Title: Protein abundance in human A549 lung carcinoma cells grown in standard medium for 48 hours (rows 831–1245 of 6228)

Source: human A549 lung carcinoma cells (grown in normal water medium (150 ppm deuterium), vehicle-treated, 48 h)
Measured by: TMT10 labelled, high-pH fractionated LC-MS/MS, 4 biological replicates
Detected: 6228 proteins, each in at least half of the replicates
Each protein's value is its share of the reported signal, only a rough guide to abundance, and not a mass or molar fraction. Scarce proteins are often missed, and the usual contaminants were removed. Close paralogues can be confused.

831. DnaJ homolog subfamily A member 2 (DNAJA2) — 0.031%
832. Serine/threonine-protein phosphatase PP1-beta catalytic subunit (PPP1CB) — 0.03%
833. Transcription elongation factor SPT5 (SUPT5H) — 0.03%
834. Vesicle-associated membrane protein-associated protein A (VAPA) — 0.03%
835. Protein HTATIP2 (HTATIP2) — 0.03%
836. Desmoglein-2 (DSG2) — 0.03%
837. Aldehyde dehydrogenase, mitochondrial (ALDH2) — 0.03%
838. Dystonin (DST) — 0.03%
839. AP-2 complex subunit mu (AP2M1) — 0.03%
840. Cyclin-dependent kinase 1 (CDK1) — 0.03%
841. Heterogeneous nuclear ribonucleoprotein R (HNRNPR) — 0.03%
842. Exportin-7 (XPO7) — 0.03%
843. Large ribosomal subunit protein eL19 (RPL19) — 0.03%
844. Drebrin-like protein (DBNL) — 0.03%
845. ADP-ribosylation factor 4 (ARF4) — 0.03%
846. Protein kinase C alpha type (PRKCA) — 0.03%
847. Transcription factor A, mitochondrial (TFAM) — 0.03%
848. U3 small nucleolar RNA-associated protein 14 homolog A (UTP14A) — 0.03%
849. DnaJ homolog subfamily C member 8 (DNAJC8) — 0.03%
850. Heterogeneous nuclear ribonucleoprotein A/B (HNRNPAB) — 0.03%
851. Hepatocyte growth factor-regulated tyrosine kinase substrate (HGS) — 0.03%
852. Sulfide:quinone oxidoreductase, mitochondrial (SQOR) — 0.03%
853. F-actin-capping protein subunit alpha-1 (CAPZA1) — 0.03%
854. RRP12-like protein (RRP12) — 0.03%
855. FAS-associated factor 2 (FAF2) — 0.03%
856. Flotillin-2 (FLOT2) — 0.03%
857. Heat shock 70 kDa protein 4L (HSPA4L) — 0.03%
858. Serine/threonine-protein kinase WNK1 (WNK1) — 0.03%
859. Ras-related protein Rab-7a (RAB7A) — 0.03%
860. Transcription elongation factor SPT6 (SUPT6H) — 0.029%
861. Extended synaptotagmin-1 (ESYT1) — 0.029%
862. Ras-related protein Rap-1b (RAP1B/RAP1BL) — 0.029%
863. PDZ and LIM domain protein 7 (PDLIM7) — 0.029%
864. ESF1 homolog (ESF1) — 0.029%
865. Probable rRNA-processing protein EBP2 (EBNA1BP2) — 0.029%
866. NAD(P) transhydrogenase, mitochondrial (NNT) — 0.029%
867. Elongation factor G, mitochondrial (GFM1) — 0.029%
868. Cytoplasmic dynein 1 light intermediate chain 2 (DYNC1LI2) — 0.029%
869. 26S proteasome non-ATPase regulatory subunit 8 (PSMD8) — 0.029%
870. Methionine aminopeptidase 1 (METAP1) — 0.029%
871. CCR4-NOT transcription complex subunit 1 (CNOT1) — 0.029%
872. Sterol carrier protein 2 (SCP2) — 0.029%
873. Caveolin-1 (CAV1) — 0.029%
874. Protein arginine N-methyltransferase 5 (PRMT5) — 0.029%
875. Ubiquitin-like modifier-activating enzyme 6 (UBA6) — 0.029%
876. Large neutral amino acids transporter small subunit 1 (SLC7A5) — 0.029%
877. Large ribosomal subunit protein eL14 (RPL14) — 0.029%
878. Clathrin light chain A (CLTA) — 0.029%
879. Tyrosine-protein phosphatase non-receptor type 11 (PTPN11) — 0.029%
880. Ubiquitin carboxyl-terminal hydrolase 15 (USP15) — 0.029%
881. Phosphatidylethanolamine-binding protein 1 (PEBP1) — 0.029%
882. Jupiter microtubule associated homolog 1 (JPT1) — 0.029%
883. Vasodilator-stimulated phosphoprotein (VASP) — 0.029%
884. Active breakpoint cluster region-related protein (ABR) — 0.029%
885. Eukaryotic initiation factor 4A-III (EIF4A3) — 0.029%
886. Nucleoside diphosphate kinase A (NME1) — 0.029%
887. Activating signal cointegrator 1 complex subunit 3 (ASCC3) — 0.029%
888. General transcription factor 3C polypeptide 1 (GTF3C1) — 0.029%
889. Ribosomal protein S6 kinase alpha-3 (RPS6KA3) — 0.029%
890. Death-inducer obliterator 1 (DIDO1) — 0.029%
891. Mitotic checkpoint protein BUB3 (BUB3) — 0.029%
892. Switch-associated protein 70 (SWAP70) — 0.029%
893. Monofunctional C1-tetrahydrofolate synthase, mitochondrial (MTHFD1L) — 0.029%
894. High mobility group protein B3 (HMGB3) — 0.029%
895. Kinesin-like protein KIF11 (KIF11) — 0.029%
896. Serpin B6 (SERPINB6) — 0.029%
897. PDZ and LIM domain protein 5 (PDLIM5) — 0.029%
898. Spermine synthase (SMS) — 0.029%
899. Protein scribble homolog (SCRIB) — 0.029%
900. Condensin complex subunit 3 (NCAPG) — 0.029%
901. Small ribosomal subunit protein uS15 (RPS13) — 0.029%
902. Large ribosomal subunit protein eL42 (RPL36A) — 0.029%
903. Signal-induced proliferation-associated 1-like protein 3 (SIPA1L3) — 0.029%
904. Proteasome activator complex subunit 3 (PSME3) — 0.028%
905. Prefoldin subunit 3 (VBP1) — 0.028%
906. Calponin-3 (CNN3) — 0.028%
907. Alpha-centractin (ACTR1A) — 0.028%
908. EF-hand domain-containing protein D2 (EFHD2) — 0.028%
909. Transcription factor BTF3 (BTF3) — 0.028%
910. Stomatin-like protein 2, mitochondrial (STOML2) — 0.028%
911. Ras GTPase-activating protein-binding protein 1 (G3BP1) — 0.028%
912. Protein Red (IK) — 0.028%
913. Histone H2B type 2-E (H2BC21/H2BC3/H2BC17/…) — 0.028%
914. Hydroxysteroid dehydrogenase-like protein 2 (HSDL2) — 0.028%
915. Catenin beta-1 (CTNNB1) — 0.028%
916. Cullin-3 (CUL3) — 0.028%
917. Elongation factor 1-beta (EEF1B2) — 0.028%
918. Calponin-2 (CNN2) — 0.028%
919. Large ribosomal subunit protein uL14 (RPL23) — 0.028%
920. Interleukin enhancer-binding factor 2 (ILF2) — 0.028%
921. Electron transfer flavoprotein subunit alpha, mitochondrial (ETFA) — 0.028%
922. Ribosome biogenesis protein BMS1 homolog (BMS1) — 0.028%
923. RNA-binding protein 39 (RBM39) — 0.028%
924. 2',3'-cyclic-nucleotide 3'-phosphodiesterase (CNP) — 0.028%
925. Mitotic interactor and substrate of PLK1 (MISP) — 0.028%
926. N-acetylneuraminate-9-phosphate synthase (NANS) — 0.028%
927. Eukaryotic translation initiation factor 3 subunit H (EIF3H) — 0.028%
928. Ras-related protein Rab-14 (RAB14) — 0.028%
929. Pumilio homolog 3 (PUM3) — 0.028%
930. (E3-independent) E2 ubiquitin-conjugating enzyme (UBE2O) — 0.028%
931. Asparagine synthetase [glutamine-hydrolyzing] (ASNS) — 0.027%
932. Unconventional myosin-XVIIIa (MYO18A) — 0.027%
933. Microtubule cross-linking factor 1 (MTCL1) — 0.027%
934. Transmembrane 9 superfamily member 3 (TM9SF3) — 0.027%
935. Small ribosomal subunit protein uS8 (RPS15A) — 0.027%
936. Protein S100-A6 (S100A6) — 0.027%
937. Signal transducer and activator of transcription 3 (STAT3) — 0.027%
938. Proto-oncogene tyrosine-protein kinase Src (SRC) — 0.027%
939. Alpha-soluble NSF attachment protein (NAPA) — 0.027%
940. Signal peptide peptidase (HM13) — 0.027%
941. E3 ubiquitin-protein ligase BRE1B (RNF40) — 0.027%
942. Phenylalanine--tRNA ligase alpha subunit (FARSA) — 0.027%
943. NACHT, LRR and PYD domains-containing protein 2 (NLRP2) — 0.027%
944. Nucleosome assembly protein 1-like 1 (NAP1L1) — 0.027%
945. Tumor protein D54 (TPD52L2) — 0.027%
946. Nardilysin (NRDC) — 0.027%
947. Ribosome biogenesis protein BOP1 (BOP1) — 0.027%
948. Cytoplasmic FMR1-interacting protein 1 (CYFIP1) — 0.027%
949. V-type proton ATPase subunit C 1 (ATP6V1C1) — 0.027%
950. NF-kappa-B-repressing factor (NKRF) — 0.027%
951. Dynamin-like GTPase OPA1, mitochondrial (OPA1) — 0.027%
952. Ribosome quality control complex subunit NEMF (NEMF) — 0.027%
953. Importin-9 (IPO9) — 0.027%
954. Small nuclear ribonucleoprotein Sm D2 (SNRPD2) — 0.027%
955. Protein CDV3 homolog (CDV3) — 0.027%
956. Acyl-coenzyme A thioesterase 9, mitochondrial (ACOT9) — 0.027%
957. Deoxynucleotidyltransferase terminal-interacting protein 2 (DNTTIP2) — 0.027%
958. Poly(A)-specific ribonuclease PARN (PARN) — 0.027%
959. Tetratricopeptide repeat protein 1 (TTC1) — 0.027%
960. PDZ and LIM domain protein 1 (PDLIM1) — 0.027%
961. Tumor protein D52 (TPD52) — 0.027%
962. Golgi-associated PDZ and coiled-coil motif-containing protein (GOPC) — 0.027%
963. Large ribosomal subunit protein eL18 (RPL18) — 0.027%
964. Protein SGT1 homolog (SUGT1) — 0.027%
965. ATP synthase F(1) complex subunit gamma, mitochondrial (ATP5F1C) — 0.027%
966. Rab3 GTPase-activating protein non-catalytic subunit (RAB3GAP2) — 0.027%
967. Endophilin-A2 (SH3GL1) — 0.027%
968. Sphingosine-1-phosphate lyase 1 (SGPL1) — 0.027%
969. CCN family member 1 (CCN1) — 0.027%
970. Calpain small subunit 1 (CAPNS1) — 0.027%
971. Cysteine-rich protein 1 (CRIP1) — 0.026%
972. Ribosome biogenesis regulatory protein homolog (RRS1) — 0.026%
973. Large ribosomal subunit protein eL22 (RPL22) — 0.026%
974. U2 small nuclear ribonucleoprotein A' (SNRPA1) — 0.026%
975. Chloride intracellular channel protein 1 (CLIC1) — 0.026%
976. Uridine 5'-monophosphate synthase (UMPS) — 0.026%
977. Rac GTPase-activating protein 1 (RACGAP1) — 0.026%
978. Clathrin interactor 1 (CLINT1) — 0.026%
979. Aldehyde dehydrogenase X, mitochondrial (ALDH1B1) — 0.026%
980. EH domain-binding protein 1 (EHBP1) — 0.026%
981. WD40 repeat-containing protein SMU1 (SMU1) — 0.026%
982. Small ribosomal subunit protein uS11 (RPS14) — 0.026%
983. Ribosomal RNA processing protein 1 homolog B (RRP1B) — 0.026%
984. Pericentriolar material 1 protein (PCM1) — 0.026%
985. SWI/SNF complex subunit SMARCC1 (SMARCC1) — 0.026%
986. Tubulin-specific chaperone E (TBCE) — 0.026%
987. Membrane-associated progesterone receptor component 1 (PGRMC1) — 0.026%
988. Aminoacyl tRNA synthase complex-interacting multifunctional protein 2 (AIMP2) — 0.026%
989. Omega-amidase NIT2 (NIT2) — 0.026%
990. Hydroxymethylglutaryl-CoA synthase, cytoplasmic (HMGCS1) — 0.026%
991. ATP-binding cassette sub-family C member 2 (ABCC2) — 0.026%
992. Dolichyl-diphosphooligosaccharide--protein glycosyltransferase subunit 2 (RPN2) — 0.026%
993. Sequestosome-1 (SQSTM1) — 0.026%
994. Prolyl endopeptidase (PREP) — 0.026%
995. TP53-binding protein 1 (TP53BP1) — 0.026%
996. Protein TFG (TFG) — 0.026%
997. Small ribosomal subunit protein eS17 (RPS17) — 0.026%
998. LIM and senescent cell antigen-like-containing domain protein 1 (LIMS1) — 0.026%
999. U4/U6 small nuclear ribonucleoprotein Prp31 (PRPF31) — 0.026%
1000. Lymphokine-activated killer T-cell-originated protein kinase (PBK) — 0.026%
1001. Guanine nucleotide-binding protein-like 3 (GNL3) — 0.026%
1002. 26S proteasome non-ATPase regulatory subunit 5 (PSMD5) — 0.026%
1003. PEST proteolytic signal-containing nuclear protein (PCNP) — 0.026%
1004. Phospholipase A-2-activating protein (PLAA) — 0.026%
1005. Proteasome subunit beta type-7 (PSMB7) — 0.026%
1006. Lon protease homolog, mitochondrial (LONP1) — 0.026%
1007. Heterogeneous nuclear ribonucleoprotein H3 (HNRNPH3) — 0.026%
1008. Dipeptidyl peptidase 3 (DPP3) — 0.026%
1009. Structural maintenance of chromosomes flexible hinge domain-containing protein 1 (SMCHD1) — 0.026%
1010. Peptidyl-prolyl cis-trans isomerase F, mitochondrial (PPIF) — 0.026%
1011. Ras GTPase-activating protein-binding protein 2 (G3BP2) — 0.026%
1012. La-related protein 4 (LARP4) — 0.026%
1013. Aldehyde dehydrogenase family 3 member A2 (ALDH3A2) — 0.026%
1014. Leukocyte elastase inhibitor (SERPINB1) — 0.026%
1015. Splicing factor 3A subunit 3 (SF3A3) — 0.025%
1016. Malectin (MLEC) — 0.025%
1017. BAG family molecular chaperone regulator 2 (BAG2) — 0.025%
1018. Oxysterol-binding protein 1 (OSBP) — 0.025%
1019. Hexokinase HKDC1 (HKDC1) — 0.025%
1020. Phosphatidylinositol transfer protein beta isoform (PITPNB) — 0.025%
1021. Apoptosis inhibitor 5 (API5) — 0.025%
1022. E3 ubiquitin-protein ligase UBR5 (UBR5) — 0.025%
1023. Xaa-Pro dipeptidase (PEPD) — 0.025%
1024. Methylcrotonoyl-CoA carboxylase beta chain, mitochondrial (MCCC2) — 0.025%
1025. Microsomal glutathione S-transferase 1 (MGST1) — 0.025%
1026. Cytospin-B (SPECC1) — 0.025%
1027. Catalase (CAT) — 0.025%
1028. Parafibromin (CDC73) — 0.025%
1029. Dynactin subunit 2 (DCTN2) — 0.025%
1030. ATP-dependent RNA helicase DHX30 (DHX30) — 0.025%
1031. Uveal autoantigen with coiled-coil domains and ankyrin repeats (UACA) — 0.025%
1032. CLIP-associating protein 1 (CLASP1) — 0.025%
1033. Huntingtin-interacting protein 1 (HIP1) — 0.025%
1034. E3 ubiquitin-protein ligase BRE1A (RNF20) — 0.025%
1035. Small ribosomal subunit protein eS21 (RPS21) — 0.025%
1036. U3 small nucleolar RNA-associated protein 15 homolog (UTP15) — 0.025%
1037. Tyrosine-protein phosphatase non-receptor type 1 (PTPN1) — 0.025%
1038. EH domain-containing protein 1 (EHD1) — 0.025%
1039. Glyoxylate reductase/hydroxypyruvate reductase (GRHPR) — 0.025%
1040. Poly(rC)-binding protein 2 (PCBP2) — 0.025%
1041. Neuronal cell adhesion molecule (NRCAM) — 0.025%
1042. Ras-related C3 botulinum toxin substrate 1 (RAC1/RAC2) — 0.025%
1043. Small ribosomal subunit protein eS27 (RPS27) — 0.025%
1044. 2-oxoglutarate dehydrogenase complex component E1 (OGDH) — 0.025%
1045. Nuclear cap-binding protein subunit 1 (NCBP1) — 0.025%
1046. SWI/SNF-related matrix-associated actin-dependent regulator of chromatin subfamily A member 1 (SMARCA1) — 0.025%
1047. General transcription factor IIF subunit 1 (GTF2F1) — 0.025%
1048. RNA helicase aquarius (AQR) — 0.025%
1049. Procollagen galactosyltransferase 1 (COLGALT1) — 0.025%
1050. Beta-catenin-like protein 1 (CTNNBL1) — 0.025%
1051. Phosphatidylinositol transfer protein alpha isoform (PITPNA) — 0.025%
1052. Protein transport protein Sec24C (SEC24C) — 0.025%
1053. Serine/threonine-protein phosphatase 2A 55 kDa regulatory subunit B alpha isoform (PPP2R2A) — 0.025%
1054. Small ribosomal subunit protein eS25 (RPS25) — 0.025%
1055. GTP:AMP phosphotransferase AK3, mitochondrial (AK3) — 0.025%
1056. Zinc phosphodiesterase ELAC protein 2 (ELAC2) — 0.024%
1057. Sodium/potassium-transporting ATPase subunit beta-1 (ATP1B1) — 0.024%
1058. High mobility group protein B2 (HMGB2) — 0.024%
1059. RNA transcription, translation and transport factor protein (RTRAF) — 0.024%
1060. Ribonucleases P/MRP protein subunit POP1 (POP1) — 0.024%
1061. Dolichyl-diphosphooligosaccharide--protein glycosyltransferase subunit STT3B (STT3B) — 0.024%
1062. Citron Rho-interacting kinase (CIT) — 0.024%
1063. Ubiquitin carboxyl-terminal hydrolase 8 (USP8) — 0.024%
1064. Sister chromatid cohesion protein PDS5 homolog B (PDS5B) — 0.024%
1065. Vesicle-associated membrane protein-associated protein B/C (VAPB) — 0.024%
1066. Twinfilin-1 (TWF1) — 0.024%
1067. Heme oxygenase 1 (HMOX1) — 0.024%
1068. Luc7-like protein 3 (LUC7L3) — 0.024%
1069. Ras-related protein Rab-6A (RAB6A) — 0.024%
1070. CLIP-associating protein 2 (CLASP2) — 0.024%
1071. U4/U6 small nuclear ribonucleoprotein Prp3 (PRPF3) — 0.024%
1072. Adenylosuccinate lyase (ADSL) — 0.024%
1073. Small ribosomal subunit protein uS10 (RPS20) — 0.024%
1074. Sister chromatid cohesion protein PDS5 homolog A (PDS5A) — 0.024%
1075. S-phase kinase-associated protein 1 (SKP1) — 0.024%
1076. Cell division control protein 42 homolog (CDC42) — 0.024%
1077. Four and a half LIM domains protein 2 (FHL2) — 0.024%
1078. Reticulon-4 (RTN4) — 0.024%
1079. Dihydrolipoyllysine-residue succinyltransferase component of 2-oxoglutarate dehydrogenase complex, mitochondrial (DLST) — 0.024%
1080. Lysine-specific demethylase 3B (KDM3B) — 0.024%
1081. Protein ERGIC-53 (LMAN1) — 0.024%
1082. Regulator of chromosome condensation (RCC1) — 0.024%
1083. Proteasome subunit beta type-2 (PSMB2) — 0.024%
1084. Elongin-C (ELOC) — 0.024%
1085. ADP-sugar pyrophosphatase (NUDT5) — 0.024%
1086. EH domain-containing protein 2 (EHD2) — 0.024%
1087. Prefoldin subunit 2 (PFDN2) — 0.024%
1088. Small ribosomal subunit protein eS28 (RPS28) — 0.024%
1089. Succinate--CoA ligase [ADP-forming] subunit beta, mitochondrial (SUCLA2) — 0.024%
1090. Serine/arginine-rich splicing factor 2 (SRSF2) — 0.024%
1091. COP9 signalosome complex subunit 3 (COPS3) — 0.024%
1092. Beta-enolase (ENO3) — 0.024%
1093. IST1 homolog (IST1) — 0.024%
1094. Ubiquitin-conjugating enzyme E2 variant 1 (UBE2V1) — 0.024%
1095. RNA-binding protein Raly (RALY) — 0.024%
1096. Histone deacetylase 1 (HDAC1) — 0.024%
1097. Dihydropyrimidinase-related protein 3 (DPYSL3) — 0.024%
1098. Cytochrome b-c1 complex subunit 1, mitochondrial (UQCRC1) — 0.024%
1099. Thioredoxin-like protein 1 (TXNL1) — 0.024%
1100. DnaJ homolog subfamily C member 9 (DNAJC9) — 0.024%
1101. Laminin subunit alpha-5 (LAMA5) — 0.024%
1102. Cullin-2 (CUL2) — 0.024%
1103. Focal adhesion kinase 1 (PTK2) — 0.024%
1104. Small ribosomal subunit protein eS24 (RPS24) — 0.023%
1105. Synaptic vesicle membrane protein VAT-1 homolog (VAT1) — 0.023%
1106. Guanine nucleotide-binding protein G(i) subunit alpha-3 (GNAI3) — 0.023%
1107. COP9 signalosome complex subunit 1 (GPS1) — 0.023%
1108. Histone H2A type 1-J (H2AC14/H2AC12/H2AC6/…) — 0.023%
1109. COP9 signalosome complex subunit 4 (COPS4) — 0.023%
1110. Interleukin-18 (IL18) — 0.023%
1111. Leucine-rich repeat-containing protein 47 (LRRC47) — 0.023%
1112. Cathepsin D (CTSD) — 0.023%
1113. Nucleolar GTP-binding protein 2 (GNL2) — 0.023%
1114. Small ribosomal subunit protein uS5m (MRPS5) — 0.023%
1115. Emerin (EMD) — 0.023%
1116. Sorbitol dehydrogenase (SORD) — 0.023%
1117. Mitogen-activated protein kinase 1 (MAPK1) — 0.023%
1118. Sideroflexin-1 (SFXN1) — 0.023%
1119. Inositol 1,4,5-trisphosphate-gated calcium channel ITPR3 (ITPR3) — 0.023%
1120. Sorting and assembly machinery component 50 homolog (SAMM50) — 0.023%
1121. Cathepsin B (CTSB) — 0.023%
1122. HLA class I histocompatibility antigen, A alpha chain (HLA-A) — 0.023%
1123. Zinc finger CCCH domain-containing protein 18 (ZC3H18) — 0.023%
1124. RNA-binding protein FXR1 (FXR1) — 0.023%
1125. Pyruvate carboxylase, mitochondrial (PC) — 0.023%
1126. Serine/threonine-protein kinase PRP4 homolog (PRP4K) — 0.023%
1127. Purine nucleoside phosphorylase (PNP) — 0.023%
1128. Ubiquitin thioesterase OTUB1 (OTUB1) — 0.023%
1129. Tropomyosin beta chain (TPM2) — 0.023%
1130. Sorting nexin-5 (SNX5) — 0.023%
1131. Histone deacetylase 2 (HDAC2) — 0.023%
1132. Quinone oxidoreductase (CRYZ) — 0.023%
1133. Nuclear pore complex protein Nup88 (NUP88) — 0.023%
1134. Disintegrin and metalloproteinase domain-containing protein 10 (ADAM10) — 0.023%
1135. Large ribosomal subunit protein eL29 (RPL29) — 0.023%
1136. Dual E2 ubiquitin-conjugating enzyme/E3 ubiquitin-protein ligase BIRC6 (BIRC6) — 0.023%
1137. Polyadenylate-binding protein 2 (PABPN1) — 0.023%
1138. Exocyst complex component 7 (EXOC7) — 0.023%
1139. Small COPII coat GTPase SAR1A (SAR1A) — 0.023%
1140. BOS complex subunit NOMO1 (NOMO1) — 0.023%
1141. Large ribosomal subunit protein uL6 (RPL9) — 0.023%
1142. Transducin beta-like protein 2 (TBL2) — 0.023%
1143. Nuclear pore complex protein Nup155 (NUP155) — 0.023%
1144. Golgi-specific brefeldin A-resistance guanine nucleotide exchange factor 1 (GBF1) — 0.023%
1145. Transforming acidic coiled-coil-containing protein 1 (TACC1) — 0.023%
1146. U3 small nucleolar ribonucleoprotein protein MPP10 (MPHOSPH10) — 0.023%
1147. Programmed cell death protein 5 (PDCD5) — 0.023%
1148. Eukaryotic translation initiation factor 3 subunit J (EIF3J) — 0.023%
1149. Histone H1.10 (H1-10) — 0.023%
1150. 3-hydroxyacyl-CoA dehydrogenase type-2 (HSD17B10) — 0.023%
1151. Protein O-GlcNAcase (OGA) — 0.023%
1152. Serine/threonine-protein phosphatase 2A catalytic subunit beta isoform (PPP2CB) — 0.023%
1153. Nuclear RNA export factor 1 (NXF1) — 0.023%
1154. Alkyldihydroxyacetonephosphate synthase, peroxisomal (AGPS) — 0.023%
1155. Rab GDP dissociation inhibitor alpha (GDI1) — 0.023%
1156. Helicase-like transcription factor (HLTF) — 0.023%
1157. BAR/IMD domain-containing adapter protein 2-like 1 (BAIAP2L1) — 0.023%
1158. Protein FAM50A (FAM50A) — 0.023%
1159. Protein Hook homolog 3 (HOOK3) — 0.023%
1160. Nuclear pore complex protein Nup160 (NUP160) — 0.023%
1161. Actin-related protein 2/3 complex subunit 4 (ARPC4) — 0.023%
1162. Pre-rRNA-processing protein TSR1 homolog (TSR1) — 0.023%
1163. Utrophin (UTRN) — 0.023%
1164. RNA-binding protein 12 (RBM12) — 0.023%
1165. Proteasome subunit beta type-1 (PSMB1) — 0.023%
1166. Stathmin (STMN1) — 0.023%
1167. Dynamin-2 (DNM2) — 0.023%
1168. Band 4.1-like protein 1 (EPB41L1) — 0.022%
1169. 26S proteasome non-ATPase regulatory subunit 4 (PSMD4) — 0.022%
1170. Histone H2A.V (H2AZ2/H2AZ1) — 0.022%
1171. Farnesyl pyrophosphate synthase (FDPS) — 0.022%
1172. Prolyl 4-hydroxylase subunit alpha-1 (P4HA1) — 0.022%
1173. Biorientation of chromosomes in cell division protein 1-like 1 (BOD1L1) — 0.022%
1174. WD repeat-containing protein 44 (WDR44) — 0.022%
1175. Ubiquitin carboxyl-terminal hydrolase 39 (USP39) — 0.022%
1176. Ribose-phosphate pyrophosphokinase 1 (PRPS1) — 0.022%
1177. Rho GTPase-activating protein 1 (ARHGAP1) — 0.022%
1178. Protein jagged-1 (JAG1) — 0.022%
1179. SAP domain-containing ribonucleoprotein (SARNP) — 0.022%
1180. Nucleosome assembly protein 1-like 4 (NAP1L4) — 0.022%
1181. Thymosin beta-4 (TMSB4X) — 0.022%
1182. Succinate--CoA ligase [ADP/GDP-forming] subunit alpha, mitochondrial (SUCLG1) — 0.022%
1183. Hypoxanthine-guanine phosphoribosyltransferase (HPRT1) — 0.022%
1184. Elongin-B (ELOB) — 0.022%
1185. Serine/threonine-protein phosphatase PGAM5, mitochondrial (PGAM5) — 0.022%
1186. Serine/arginine-rich splicing factor 9 (SRSF9) — 0.022%
1187. GRIP and coiled-coil domain-containing protein 2 (GCC2) — 0.022%
1188. Coiled-coil domain-containing protein 6 (CCDC6) — 0.022%
1189. Neuropilin-2 (NRP2) — 0.022%
1190. Lipoma-preferred partner (LPP) — 0.022%
1191. Peroxiredoxin-4 (PRDX4) — 0.022%
1192. Eukaryotic translation initiation factor 4E (EIF4E) — 0.022%
1193. Interferon-induced, double-stranded RNA-activated protein kinase (EIF2AK2) — 0.022%
1194. Ubiquitin carboxyl-terminal hydrolase 10 (USP10) — 0.022%
1195. Serine/arginine-rich splicing factor 3 (SRSF3) — 0.022%
1196. E3 UFM1-protein ligase 1 (UFL1) — 0.022%
1197. Nucleolar protein 11 (NOL11) — 0.022%
1198. Na(+)/H(+) exchange regulatory cofactor NHE-RF1 (NHERF1) — 0.022%
1199. RNA-binding protein with serine-rich domain 1 (RNPS1) — 0.022%
1200. ATPase family AAA domain-containing protein 3A (ATAD3A) — 0.022%
1201. Cell growth-regulating nucleolar protein (LYAR) — 0.022%
1202. WW domain-binding protein 11 (WBP11) — 0.022%
1203. Chloride intracellular channel protein 4 (CLIC4) — 0.022%
1204. Endoplasmic reticulum resident protein 44 (ERP44) — 0.022%
1205. Tyrosine-protein kinase CSK (CSK) — 0.022%
1206. Syntaxin-binding protein 3 (STXBP3) — 0.022%
1207. CD109 antigen (CD109) — 0.022%
1208. Coiled-coil domain-containing protein 93 (CCDC93) — 0.022%
1209. Cytochrome c oxidase subunit 5B, mitochondrial (COX5B) — 0.022%
1210. CCAAT/enhancer-binding protein zeta (CEBPZ) — 0.022%
1211. Ataxin-2 (ATXN2) — 0.022%
1212. Double-strand break repair protein MRE11 (MRE11) — 0.022%
1213. Protein SEC13 homolog (SEC13) — 0.022%
1214. Proteasome subunit beta type-5 (PSMB5) — 0.022%
1215. Arf-GAP domain and FG repeat-containing protein 1 (AGFG1) — 0.022%
1216. Arginine and glutamate-rich protein 1 (ARGLU1) — 0.022%
1217. Thioredoxin-dependent peroxide reductase, mitochondrial (PRDX3) — 0.022%
1218. Proteasome subunit alpha type-5 (PSMA5) — 0.022%
1219. Pyruvate dehydrogenase E1 component subunit beta, mitochondrial (PDHB) — 0.022%
1220. Ephrin type-B receptor 2 (EPHB2) — 0.022%
1221. Prenylcysteine oxidase 1 (PCYOX1) — 0.022%
1222. Cell surface hyaluronidase CEMIP2 (CEMIP2) — 0.022%
1223. N-acetylgalactosaminyltransferase 7 (GALNT7) — 0.022%
1224. Vacuolar protein sorting-associated protein 26A (VPS26A) — 0.022%
1225. General transcription factor IIF subunit 2 (GTF2F2) — 0.022%
1226. WASH complex subunit 2C (WASHC2C) — 0.021%
1227. Endoplasmic reticulum-Golgi intermediate compartment protein 1 (ERGIC1) — 0.021%
1228. Paraspeckle component 1 (PSPC1) — 0.021%
1229. Nuclear factor NF-kappa-B p100 subunit (NFKB2) — 0.021%
1230. Nucleolar complex protein 3 homolog (NOC3L) — 0.021%
1231. Coiled-coil domain-containing protein 86 (CCDC86) — 0.021%
1232. CD2-associated protein (CD2AP) — 0.021%
1233. Tyrosine-protein phosphatase non-receptor type 12 (PTPN12) — 0.021%
1234. Acylamino-acid-releasing enzyme (APEH) — 0.021%
1235. DNA-directed RNA polymerase I subunit RPA1 (POLR1A) — 0.021%
1236. 3-hydroxyisobutyryl-CoA hydrolase, mitochondrial (HIBCH) — 0.021%
1237. Glutamate--cysteine ligase catalytic subunit (GCLC) — 0.021%
1238. TAR DNA-binding protein 43 (TARDBP) — 0.021%
1239. 3-ketoacyl-CoA thiolase, mitochondrial (ACAA2) — 0.021%
1240. Enhancer of rudimentary homolog (ERH) — 0.021%
1241. Hepatocyte growth factor receptor (MET) — 0.021%
1242. Peptidyl-prolyl cis-trans isomerase G (PPIG) — 0.021%
1243. Pyridoxal-dependent decarboxylase domain-containing protein 1 (PDXDC1) — 0.021%
1244. Isocitrate dehydrogenase [NAD] subunit beta, mitochondrial (IDH3B) — 0.021%
1245. NADPH:adrenodoxin oxidoreductase, mitochondrial (FDXR) — 0.021%